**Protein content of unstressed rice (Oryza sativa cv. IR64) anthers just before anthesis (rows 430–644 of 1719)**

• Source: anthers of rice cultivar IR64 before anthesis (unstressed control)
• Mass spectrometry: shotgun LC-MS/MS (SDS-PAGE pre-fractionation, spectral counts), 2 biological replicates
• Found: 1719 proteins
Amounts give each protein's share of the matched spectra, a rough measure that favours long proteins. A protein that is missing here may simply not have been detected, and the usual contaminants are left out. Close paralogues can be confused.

| rank | gene or accession | protein id | protein | share (%) |
| --- | --- | --- | --- | --- |
| 430 | GRXS11 | Q0IWL9 | Monothiol glutaredoxin-S11 | 0.063 |
| 431 | LOC_Os06g48640.3 | LOC_Os06g48640.3 | proteasome/cyclosome repeat containing protein, expressed | 0.063 |
| 432 | Os04g0499300 | Q84PB3 | Eukaryotic translation initiation factor isoform 4G-1 | 0.063 |
| 433 | LOC_Os06g13810.1 | LOC_Os06g13810.1 | pyrophosphate--fructose 6-phosphate 1-phosphotransferase subunit beta, putative, expressed | 0.063 |
| 434 | LOC_Os12g06840 | LOC_Os12g06840 | ATEXO70C2, putative, expressed | 0.063 |
| 435 | LOC_Os06g09630.1 | LOC_Os06g09630.1 | 3-oxoacyl-synthase, putative, expressed | 0.062 |
| 436 | GRC2 | P48642 | Glutathione reductase, cytosolic | 0.06 |
| 437 | LOC_Os02g22780.2 | LOC_Os02g22780.2 | T-complex protein, putative, expressed | 0.06 |
| 438 | EIF4A3A | Q5VNM3 | Eukaryotic initiation factor 4A-III homolog A | 0.06 |
| 439 | LOC_Os03g55090 | LOC_Os03g55090 | alpha-glucan phosphorylast isozyme, putative, expressed | 0.06 |
| 440 | LOC_Os11g16350 | LOC_Os11g16350 | expressed protein | 0.06 |
| 441 | LOC_Os04g36700.1 | LOC_Os04g36700.1 | proteasome subunit, putative, expressed | 0.06 |
| 442 | Os12g0611200 | Q0ILZ4 | DEAD-box ATP-dependent RNA helicase 9 | 0.06 |
| 443 | LOC_Os01g46380.1 | LOC_Os01g46380.1 | ketol-acid reductoisomerase, chloroplast precursor, putative, expressed | 0.06 |
| 444 | LOC_Os05g47640.1 | LOC_Os05g47640.1 | threonine synthase, chloroplast precursor, putative, expressed | 0.06 |
| 445 | LOC_Os07g35940.1 | LOC_Os07g35940.1 | beta-amylase, putative, expressed | 0.06 |
| 446 | LOC_Os04g37600.1 | LOC_Os04g37600.1 | phosphate carrier protein, mitochondrial precursor, putative, expressed | 0.06 |
| 447 | LOC_Os09g04670.1 | LOC_Os09g04670.1 | DAG protein, chloroplast precursor, putative, expressed | 0.06 |
| 448 | ADF1 | Q6EUH7 | Actin-depolymerizing factor 1 | 0.06 |
| 449 | LOC_Os04g10360.1 | LOC_Os04g10360.1 | OsSub40 - Putative Subtilisin homologue, expressed | 0.06 |
| 450 | BIP103 | Q762B4 | Proton pump-interactor BIP103 | 0.06 |
| 451 | LOC_Os11g29190 | LOC_Os11g29190 | 40S ribosomal protein S5, putative, expressed | 0.06 |
| 452 | PRXIIE-1 | Q69TY4 | Peroxiredoxin-2E-1, chloroplastic | 0.059 |
| 453 | TCTP | P35681 | Translationally-controlled tumor protein homolog | 0.059 |
| 454 | PDX11 | Q69LA6 | Probable pyridoxal 5'-phosphate synthase subunit PDX1.1 | 0.059 |
| 455 | Os05g0573700 | Q65XK0 | Ketol-acid reductoisomerase, chloroplastic | 0.059 |
| 456 | LOC_Os02g38210.1 | LOC_Os02g38210.1 | elongation factor Tu, putative, expressed | 0.059 |
| 457 | TBP2 | P46466 | 26S proteasome regulatory subunit 4 homolog | 0.059 |
| 458 | LOC_Os02g57640.1 | LOC_Os02g57640.1 | KH domain containing protein, putative, expressed | 0.059 |
| 459 | LOC_Os01g71990.1 | LOC_Os01g71990.1 | pyrroline-5-carboxylate reductase, putative, expressed | 0.059 |
| 460 | LOC_Os04g54810.1 | LOC_Os04g54810.1 | beta-D-xylosidase, putative, expressed | 0.059 |
| 461 | LOC_Os03g50520 | LOC_Os03g50520 | dynamin family protein, putative, expressed | 0.059 |
| 462 | Os11g0174000 | Q53PC7 | Coatomer subunit beta-1 | 0.059 |
| 463 | CIN2 | Q0JDC5 | Beta-fructofuranosidase, insoluble isoenzyme 2 | 0.059 |
| 464 | LOC_Os07g44660.1 | LOC_Os07g44660.1 | FGGY family of carbohydrate kinases, putative, expressed | 0.059 |
| 465 | UAM2 | Q7FAY6 | Probable inactive UDP-arabinopyranose mutase 2 | 0.059 |
| 466 | LOC_Os09g23980.1 | LOC_Os09g23980.1 | retrotransposon protein, putative, unclassified, expressed | 0.059 |
| 467 | LOC_Os11g38650 | LOC_Os11g38650 | UDP-glucoronosyl/UDP-glucosyl transferase, putative, expressed | 0.059 |
| 468 | LOC_Os05g34540.1 | LOC_Os05g34540.1 | rab GDP dissociation inhibitor alpha, putative, expressed | 0.059 |
| 469 | LOC_Os11g32260 | LOC_Os11g32260 | lysosomal alpha-mannosidase precursor, putative, expressed | 0.059 |
| 470 | LOC_Os01g71230.2 | LOC_Os01g71230.2 | nascent polypeptide-associated complex subunit alpha-like protein 3, putative, expressed | 0.059 |
| 471 | CML7 | Q84VG0 | Probable calcium-binding protein CML7 | 0.059 |
| 472 | LOC_Os02g43020.1 | LOC_Os02g43020.1 | heat shock protein STI, putative, expressed | 0.059 |
| 473 | GA3OX1 | Q6AT12 | Gibberellin 3-beta-dioxygenase 1 | 0.059 |
| 474 | PLP1 | Q84QY3 | Patatin-like protein 1 | 0.059 |
| 475 | LOC_Os11g48080 | LOC_Os11g48080 | SOR/SNZ family protein, putative, expressed | 0.059 |
| 476 | LOC_Os02g37420.1 | LOC_Os02g37420.1 | ras-related protein, putative, expressed | 0.059 |
| 477 | LOC_Os11g08820 | LOC_Os11g08820 | expressed protein | 0.059 |
| 478 | LOC_Os04g38900.2 | LOC_Os04g38900.2 | prohibitin, putative, expressed | 0.059 |
| 479 | LOC_Os05g43830.2 | LOC_Os05g43830.2 | hydrolase, alpha/beta fold family domain containing protein, expressed | 0.059 |
| 480 | LOC_Os12g21798 | LOC_Os12g21798 | 40S ribosomal protein S3a, putative, expressed | 0.059 |
| 481 | LOC_Os03g18570 | LOC_Os03g18570 | 40S ribosomal protein S7, putative, expressed | 0.059 |
| 482 | UAH | Q2QMN7 | Ureidoglycolate hydrolase | 0.059 |
| 483 | PDIL2-2 | Q942L2 | Protein disulfide isomerase-like 2-2 | 0.059 |
| 484 | LOC_Os03g17000.2 | LOC_Os03g17000.2 | NAD dependent epimerase/dehydratase family domain containing protein, expressed | 0.058 |
| 485 | LOC_Os01g12660.1 | LOC_Os01g12660.1 | AAA-type ATPase family protein, putative, expressed | 0.058 |
| 486 | PAF1 | P52428 | Proteasome subunit alpha type-1 | 0.056 |
| 487 | LOC_Os12g13390 | LOC_Os12g13390 | aspartyl aminopeptidase, putative, expressed | 0.056 |
| 488 | LOC_Os05g07030.2 | LOC_Os05g07030.2 | arginyl-tRNA synthetase, putative, expressed | 0.056 |
| 489 | LOC_Os04g33150.1 | LOC_Os04g33150.1 | desiccation-related protein PCC13-62 precursor, putative, expressed | 0.056 |
| 490 | LOC_Os05g04960.1 | LOC_Os05g04960.1 | phosphoglycerate mutase, putative, expressed | 0.056 |
| 491 | Os12g0616900 | Q2QM55 | Pyruvate dehydrogenase E1 component subunit beta-3, chloroplastic | 0.056 |
| 492 | RACK1B | Q6L4F8 | Small ribosomal subunit protein RACK1y | 0.056 |
| 493 | LOC_Os06g50490.1 | LOC_Os06g50490.1 | expressed protein | 0.056 |
| 494 | SODA | Q43008 | Superoxide dismutase [Mn], mitochondrial | 0.056 |
| 495 | ADF6 | Q7XSN9 | Actin-depolymerizing factor 6 | 0.056 |
| 496 | SPS2 | B7F7B9 | Probable sucrose-phosphate synthase 2 | 0.056 |
| 497 | HIR1 | Q6ZIV7 | Hypersensitive-induced response protein 1 | 0.056 |
| 498 | LOC_Os11g48040 | LOC_Os11g48040 | mitochondrial carrier protein, putative, expressed | 0.055 |
| 499 | LOC_Os02g58170.1 | LOC_Os02g58170.1 | transposon protein, putative, unclassified, expressed | 0.055 |
| 500 | LOC_Os12g44010 | LOC_Os12g44010 | purple acid phosphatase precursor, putative, expressed | 0.055 |
| 501 | YUCCA4 | Q9LG41 | Indole-3-pyruvate monooxygenase YUCCA4 | 0.055 |
| 502 | LOC_Os03g13730 | LOC_Os03g13730 | translocase of chloroplast 34, putative, expressed | 0.055 |
| 503 | Os06g0662900 | P83466 | Pollen allergen Ory s 2-A | 0.055 |
| 504 | LOC_Os01g25610.1 | LOC_Os01g25610.1 | 40S ribosomal protein S4, putative, expressed | 0.055 |
| 505 | LOC_Os10g36760 | LOC_Os10g36760 | OsProCP3 - Putative Lysosomal Pro-x Carboxypeptidase homologue, expressed | 0.055 |
| 506 | LOC_Os05g01450.1 | LOC_Os05g01450.1 | eukaryotic translation initiation factor 3 subunit F, putative, expressed | 0.055 |
| 507 | LOC_Os02g14110.1 | LOC_Os02g14110.1 | aminotransferase, classes I and II, domain containing protein, expressed | 0.055 |
| 508 | LOC_Os07g47120.1 | LOC_Os07g47120.1 | beta-amylase, putative, expressed | 0.055 |
| 509 | LOC_Os02g45530.1 | LOC_Os02g45530.1 | HOTHEAD precursor, putative, expressed | 0.055 |
| 510 | LOC_Os10g35010 | LOC_Os10g35010 | ATTIC110/TIC110, putative, expressed | 0.055 |
| 511 | DAHPS1 | Q75LR2 | Phospho-2-dehydro-3-deoxyheptonate aldolase 1, chloroplastic | 0.055 |
| 512 | COI2 | Q84QA7 | Coronatine-insensitive protein homolog 2 | 0.055 |
| 513 | LOC_Os04g43750.2 | LOC_Os04g43750.2 | kinase, pfkB family, putative, expressed | 0.055 |
| 514 | LOC_Os09g23999.1 | LOC_Os09g23999.1 | pollen allergen Cyn d 23, putative, expressed | 0.055 |
| 515 | LOC_Os12g37360 | LOC_Os12g37360 | miro, putative, expressed | 0.055 |
| 516 | LOC_Os03g03720 | LOC_Os03g03720 | glyceraldehyde-3-phosphate dehydrogenase, putative, expressed | 0.055 |
| 517 | LOC_Os12g13320 | LOC_Os12g13320 | argininosuccinate synthase, chloroplast precursor, putative, expressed | 0.055 |
| 518 | LOC_Os10g25130 | LOC_Os10g25130 | aminotransferase, classes I and II, domain containing protein, expressed | 0.055 |
| 519 | LOC_Os09g32650.1 | LOC_Os09g32650.1 | leucyl-tRNA synthetase, cytoplasmic, putative, expressed | 0.055 |
| 520 | LOC_Os06g20150.1 | LOC_Os06g20150.1 | peroxidase precursor, putative, expressed | 0.055 |
| 521 | LOC_Os06g39344.1 | LOC_Os06g39344.1 | enoyl-CoA hydratase/isomerase family protein, putative, expressed | 0.055 |
| 522 | UGD3 | Q9AUV6 | UDP-glucose 6-dehydrogenase 3 | 0.055 |
| 523 | LOC_Os01g14940.1 | LOC_Os01g14940.1 | invertase/pectin methylesterase inhibitor family protein, putative, expressed | 0.055 |
| 524 | LOC_Os02g32120.1 | LOC_Os02g32120.1 | cytochrome b-c1 complex subunit Rieske, mitochondrial precursor, putative, expressed | 0.055 |
| 525 | LOC_Os05g48290.3 | LOC_Os05g48290.3 | T-complex protein, putative, expressed | 0.055 |
| 526 | LOC_Os08g18110.1 | LOC_Os08g18110.1 | alpha-soluble NSF attachment protein, putative, expressed | 0.055 |
| 527 | DPE1 | Q8LI30 | 4-alpha-glucanotransferase DPE1, chloroplastic/amyloplastic | 0.054 |
| 528 | LOC_Os08g36150.1 | LOC_Os08g36150.1 | activator of 90 kDa heat shock protein ATPase homolog, putative, expressed | 0.054 |
| 529 | Os07g0555200 | B9FXV5 | Eukaryotic translation initiation factor 4G | 0.054 |
| 530 | Os02g0815500 | Q0DWH1 | Alcohol dehydrogenase class-3 | 0.054 |
| 531 | Cht7 | Q7Y1Z1 | Chitinase 7 | 0.054 |
| 532 | LOC_Os03g09210 | LOC_Os03g09210 | NADH dehydrogenase 1 alpha subcomplex subunit 13, putative, expressed | 0.054 |
| 533 | LOC_Os09g39780.2 | LOC_Os09g39780.2 | peptidyl-prolyl cis-trans isomerase, putative, expressed | 0.054 |
| 534 | LOC_Os03g02960 | LOC_Os03g02960 | nascent polypeptide-associated complex subunit alpha, putative, expressed | 0.054 |
| 535 | LOC_Os01g53720.2 | LOC_Os01g53720.2 | expressed protein | 0.054 |
| 536 | LOC_Os06g27850.1 | LOC_Os06g27850.1 | peroxidase precursor, putative, expressed | 0.054 |
| 537 | UMPS1 | Q9LDN2 | Uridine 5'-monophosphate synthase | 0.054 |
| 538 | LOC_Os03g58170 | LOC_Os03g58170 | stem-specific protein TSJT1, putative, expressed | 0.054 |
| 539 | LOC_Os01g51754.1 | LOC_Os01g51754.1 | alpha-amylase precursor, putative, expressed | 0.054 |
| 540 | LOC_Os05g46560.2 | LOC_Os05g46560.2 | RAN GTPase-activating protein 1, putative, expressed | 0.054 |
| 541 | LOC_Os04g40310.2 | LOC_Os04g40310.2 | dehydrogenase, putative, expressed | 0.054 |
| 542 | Os11g0599500 | Q2R1M8 | DEAD-box ATP-dependent RNA helicase 52C | 0.054 |
| 543 | LOC_Os04g41950.1 | LOC_Os04g41950.1 | calcium-binding mitochondrial protein anon-60Da, putative, expressed | 0.054 |
| 544 | LOC_Os06g47000.3 | LOC_Os06g47000.3 | external NADH-ubiquinone oxidoreductase 1, mitochondrial precursor, putative, expressed | 0.054 |
| 545 | LOC_Os01g02880.1 | LOC_Os01g02880.1 | fructose-bisphospate aldolase isozyme, putative, expressed | 0.054 |
| 546 | LOC_Os02g50174.1 | LOC_Os02g50174.1 | caleosin related protein, putative, expressed | 0.054 |
| 547 | LOC_Os12g07220 | LOC_Os12g07220 | bacterial transferase hexapeptide domain containing protein, expressed | 0.054 |
| 548 | RCA | P93431 | Ribulose bisphosphate carboxylase/oxygenase activase, chloroplastic | 0.054 |
| 549 | LOC_Os03g58204.1 | LOC_Os03g58204.1 | ribosomal protein L4, putative, expressed | 0.054 |
| 550 | LOC_Os10g26600 | LOC_Os10g26600 | soluble inorganic pyrophosphatase, putative, expressed | 0.054 |
| 551 | LOC_Os11g11730 | LOC_Os11g11730 | cell wall adhesin, putative, expressed | 0.053 |
| 552 | LOC_Os01g42650.1 | LOC_Os01g42650.1 | cytochrome c oxidase subunit 5B, mitochondrial precursor, putative, expressed | 0.053 |
| 553 | TOM20 | Q5JJI4 | Probable mitochondrial import receptor subunit TOM20 | 0.052 |
| 554 | Os12g0604600 | Q2QMH2 | Protein ROOT HAIR DEFECTIVE 3 homolog 1 | 0.051 |
| 555 | LOC_Os09g27420.1 | LOC_Os09g27420.1 | formate--tetrahydrofolate ligase, putative, expressed | 0.051 |
| 556 | LOC_Os06g36700.1 | LOC_Os06g36700.1 | T-complex protein, putative, expressed | 0.051 |
| 557 | LOC_Os04g34450.1 | LOC_Os04g34450.1 | expressed protein | 0.051 |
| 558 | PURA1 | Q10R17 | Adenylosuccinate synthetase 1, chloroplastic | 0.051 |
| 559 | LOC_Os03g10120 | LOC_Os03g10120 | proteasome subunit, putative, expressed | 0.051 |
| 560 | LOC_Os03g60530 | LOC_Os03g60530 | ras-related protein, putative, expressed | 0.051 |
| 561 | RIC1 | P40392 | Ras-related protein RIC1 | 0.051 |
| 562 | LOC_Os03g46770 | LOC_Os03g46770 | RNA recognition motif containing protein, expressed | 0.051 |
| 563 | Os01g0377700 | Q9AS33 | NPL4-like protein | 0.051 |
| 564 | KOB1 | Q40648 | Probable voltage-gated potassium channel subunit beta | 0.051 |
| 565 | LOC_Os02g46520.1 | LOC_Os02g46520.1 | hydrolase, putative, expressed | 0.051 |
| 566 | LOC_Os04g38450.1 | LOC_Os04g38450.1 | gamma-glutamyltranspeptidase 1 precursor, putative, expressed | 0.051 |
| 567 | LOC_Os06g06030.1 | LOC_Os06g06030.1 | peptidase, T1 family, putative, expressed | 0.051 |
| 568 | LOC_Os11g03730 | LOC_Os11g03730 | alpha-N-arabinofuranosidase A, putative, expressed | 0.051 |
| 569 | LOC_Os12g08170 | LOC_Os12g08170 | 2-oxo acid dehydrogenases acyltransferase domain containing protein, expressed | 0.051 |
| 570 | VDAC1 | Q6K548 | Mitochondrial outer membrane protein porin 1 | 0.051 |
| 571 | LOC_Os08g21660.1 | LOC_Os08g21660.1 | WD domain, G-beta repeat domain containing protein, expressed | 0.051 |
| 572 | LOC_Os08g04460.1 | LOC_Os08g04460.1 | NADPH-dependent FMN reductase domain containing protein, expressed | 0.051 |
| 573 | LOC_Os03g59220 | LOC_Os03g59220 | cytochrome b-c1 complex subunit 7, putative, expressed | 0.051 |
| 574 | LOC_Os03g50510 | LOC_Os03g50510 | threonine dehydratase biosynthetic, chloroplast precursor, putative, expressed | 0.051 |
| 575 | LOC_Os03g63940 | LOC_Os03g63940 | CBS domain containing membrane protein, putative, expressed | 0.051 |
| 576 | AGPL4 | Q0D7I3 | Glucose-1-phosphate adenylyltransferase large subunit 4, chloroplastic/amyloplastic | 0.051 |
| 577 | LOC_Os01g52500.4 | LOC_Os01g52500.4 | NADP-dependent malic enzyme, putative, expressed | 0.051 |
| 578 | BADH2 | Q84LK3 | Betaine aldehyde dehydrogenase 2 | 0.051 |
| 579 | PAE1 | Q9LSU1 | Proteasome subunit alpha type-5 | 0.051 |
| 580 | RPS19A | P40978 | Small ribosomal subunit protein eS19 | 0.05 |
| 581 | LOC_Os03g18690.1 | LOC_Os03g18690.1 | 26S protease regulatory subunit 4, putative, expressed | 0.05 |
| 582 | CAB1R | P12330 | Chlorophyll a-b binding protein 1, chloroplastic | 0.05 |
| 583 | CYP701A6 | Q5Z5R4 | Ent-kaurene oxidase 2 | 0.05 |
| 584 | Os03g0216600 | B9F676 | Probable glucan 1,3-alpha-glucosidase | 0.05 |
| 585 | LOC_Os11g47350 | LOC_Os11g47350 | beta-D-xylosidase, putative, expressed | 0.05 |
| 586 | LOC_Os02g11050.1 | LOC_Os02g11050.1 | 26S protease regulatory subunit, putative, expressed | 0.05 |
| 587 | LOC_Os01g37837.2 | LOC_Os01g37837.2 | seryl-tRNA synthetase, putative, expressed | 0.05 |
| 588 | IPP | Q0DYB1 | Soluble inorganic pyrophosphatase | 0.05 |
| 589 | LOC_Os01g49890.1 | LOC_Os01g49890.1 | threonine synthase, chloroplast precursor, putative, expressed | 0.05 |
| 590 | LOC_Os08g23790.1 | LOC_Os08g23790.1 | polygalacturonase, putative, expressed | 0.05 |
| 591 | LOC_Os03g52870 | LOC_Os03g52870 | WD-40 repeat family protein, putative, expressed | 0.05 |
| 592 | LOC_Os03g02540 | LOC_Os03g02540 | proteasome subunit, putative, expressed | 0.05 |
| 593 | LOC_Os02g09840.1 | LOC_Os02g09840.1 | serine/threonine-protein phosphatase 2A regulatory subunit B subunitbeta, putative, expressed | 0.05 |
| 594 | Os05g0155601 | Q9SLX0 | Importin subunit alpha-1b | 0.05 |
| 595 | Os01g0258700 | Q5NAW2 | Zinc finger CCCH domain-containing protein 6 | 0.05 |
| 596 | GRXC6 | P55142 | Glutaredoxin-C6 | 0.05 |
| 597 | FLO7 | Q337M4 | 2-oxoadipate dioxygenase/decarboxylase, chloroplastic/amyloplastic | 0.05 |
| 598 | LOC_Os04g55660.1 | LOC_Os04g55660.1 | GDSL-like lipase/acylhydrolase, putative, expressed | 0.05 |
| 599 | GLN1-2 | P14654 | Glutamine synthetase cytosolic isozyme 1-2 | 0.05 |
| 600 | HSP24.1 | Q6Z7V2 | 24.1 kDa heat shock protein, mitochondrial | 0.05 |
| 601 | LOC_Os04g55040.1 | LOC_Os04g55040.1 | vacuolar ATP synthase subunit D 1, putative, expressed | 0.05 |
| 602 | LOC_Os06g10810.1 | LOC_Os06g10810.1 | phosphate carrier protein, mitochondrial precursor, putative, expressed | 0.05 |
| 603 | LOC_Os05g44922.1 | LOC_Os05g44922.1 | 6-phosphofructokinase, putative, expressed | 0.05 |
| 604 | LOC_Os11g41890 | LOC_Os11g41890 | RNA recognition motif containing protein, putative, expressed | 0.05 |
| 605 | LOC_Os06g38510.2 | LOC_Os06g38510.2 | pectate lyase precursor, putative, expressed | 0.05 |
| 606 | LOC_Os02g52940.2 | LOC_Os02g52940.2 | soluble inorganic pyrophosphatase, putative, expressed | 0.05 |
| 607 | LOC_Os02g14290.2 | LOC_Os02g14290.2 | scramblase, putative, expressed | 0.05 |
| 608 | SODCC1 | Q0DRV6 | Superoxide dismutase [Cu-Zn] 1 | 0.05 |
| 609 | LOC_Os03g59310 | LOC_Os03g59310 | ribosomal protein, putative, expressed | 0.05 |
| 610 | LOC_Os12g17910 | LOC_Os12g17910 | T-complex protein, putative, expressed | 0.05 |
| 611 | Smt1-1 | Q6ZIX2 | Cycloartenol-C-24-methyltransferase 1 | 0.05 |
| 612 | LOC_Os06g40940.1 | LOC_Os06g40940.1 | glycine dehydrogenase, putative, expressed | 0.05 |
| 613 | PL10B | Q6Z4K6 | DEAD-box ATP-dependent RNA helicase 52B | 0.05 |
| 614 | LOC_Os02g32970.1 | LOC_Os02g32970.1 | hydrolase, alpha/beta fold family protein, putative, expressed | 0.05 |
| 615 | LOC_Os06g30460.5 | LOC_Os06g30460.5 | 2-oxo acid dehydrogenases acyltransferase domain containing protein, expressed | 0.05 |
| 616 | LOC_Os04g54850.1 | LOC_Os04g54850.1 | pectinesterase, putative, expressed | 0.05 |
| 617 | Os01g0281400 | Q0JNK5 | Coatomer subunit beta-2 | 0.05 |
| 618 | LOC_Os03g55874 | LOC_Os03g55874 | ATP synthase subunit beta, putative, expressed | 0.05 |
| 619 | OST48 | Q6ZLK0 | Dolichyl-diphosphooligosaccharide--protein glycosyltransferase 48 kDa subunit | 0.05 |
| 620 | LOC_Os02g01310.1 | LOC_Os02g01310.1 | invertase/pectin methylesterase inhibitor family protein, putative, expressed | 0.046 |
| 621 | Os07g0549700 | Q84ZC0 | Probable V-type proton ATPase subunit H | 0.046 |
| 622 | LOC_Os01g08350.1 | LOC_Os01g08350.1 | ATP synthase subunit alpha, mitochondrial, putative, expressed | 0.046 |
| 623 | LOC_Os09g23160.2 | LOC_Os09g23160.2 | annexin, putative, expressed | 0.046 |
| 624 | LOC_Os07g40620.1 | LOC_Os07g40620.1 | saccharopine dehydrogenase, putative, expressed | 0.046 |
| 625 | LOC_Os06g01390.1 | LOC_Os06g01390.1 | acyl-coenzyme A oxidase 1.2, peroxisomal, putative, expressed | 0.046 |
| 626 | Os02g0778600 | Q6K7G9 | Endoglucanase 8 | 0.046 |
| 627 | MDAR3 | Q652L6 | Monodehydroascorbate reductase 3, cytosolic | 0.046 |
| 628 | LOC_Os05g01270.1 | LOC_Os05g01270.1 | peptidyl-prolyl cis-trans isomerase, putative, expressed | 0.046 |
| 629 | LOC_Os11g11710 | LOC_Os11g11710 | expressed protein | 0.046 |
| 630 | LOC_Os01g15830.1 | LOC_Os01g15830.1 | peroxidase precursor, putative, expressed | 0.046 |
| 631 | GSA | Q6YZE2 | Glutamate-1-semialdehyde 2,1-aminomutase, chloroplastic | 0.046 |
| 632 | LOC_Os05g42350.1 | LOC_Os05g42350.1 | ferredoxin--nitrite reductase, putative, expressed | 0.046 |
| 633 | LOC_Os05g16660.1 | LOC_Os05g16660.1 | WD domain, G-beta repeat domain containing protein, expressed | 0.046 |
| 634 | LOC_Os12g03470 | LOC_Os12g03470 | alpha-N-arabinofuranosidase A, putative, expressed | 0.046 |
| 635 | PRXIIC | Q9FR35 | Peroxiredoxin-2C | 0.046 |
| 636 | LOC_Os09g32820.1 | LOC_Os09g32820.1 | uridine/cytidine kinase-like 1, putative, expressed | 0.046 |
| 637 | LOC_Os03g08440 | LOC_Os03g08440 | ribosomal protein S2, putative, expressed | 0.046 |
| 638 | LOC_Os07g03230.1 | LOC_Os07g03230.1 | eukaryotic translation initiation factor 3 subunit C, putative, expressed | 0.046 |
| 639 | LOC_Os07g36465.1 | LOC_Os07g36465.1 | vacuolar ATP synthase subunit H, putative, expressed | 0.046 |
| 640 | LOC_Os02g47140.2 | LOC_Os02g47140.2 | L11 domain containing ribosomal protein, putative, expressed | 0.046 |
| 641 | LOC_Os09g07460.1 | LOC_Os09g07460.1 | kelch repeat protein, putative, expressed | 0.046 |
| 642 | LOC_Os09g12570.1 | LOC_Os09g12570.1 | ubiquitin-conjugating enzyme, putative, expressed | 0.046 |
| 643 | LOC_Os12g41220 | LOC_Os12g41220 | ubiquitin-conjugating enzyme, putative, expressed | 0.046 |
| 644 | LOC_Os06g08310.1 | LOC_Os06g08310.1 | plasma membrane ATPase, putative, expressed | 0.046 |